Title: VIT_12s0028g02650, Ras-related protein Rab11B, Vitis vinifera

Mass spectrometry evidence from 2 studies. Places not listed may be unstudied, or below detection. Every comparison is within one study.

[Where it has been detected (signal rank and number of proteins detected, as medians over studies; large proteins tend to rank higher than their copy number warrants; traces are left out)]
* leaf petiole  rank 1000 of 3900 (1 study)
* berry mesocarp  rank 640 of 1400 (1 study)
* leaf petiole (Vitis vinifera with Grapevine red blotch virus)  rank 1300 of 4000 (1 study)

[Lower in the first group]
* post-veraison vs pre-veraison [berry mesocarp of Niagara Rosada grapevine]: 2.5x (n=3)
* post-veraison vs veraison [berry mesocarp of Niagara Rosada grapevine]: 2.3x (n=3)